**TG 9:0_18:2_18:2**

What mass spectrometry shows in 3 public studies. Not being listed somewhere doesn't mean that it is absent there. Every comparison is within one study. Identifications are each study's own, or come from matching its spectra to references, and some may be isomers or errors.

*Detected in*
- ear skin (Mus musculus)  1 study
- white adipose tissue (Mus musculus)  1 study
- adipose tissue (Mus musculus)  1 study
- blood plasma (Mus musculus)  1 study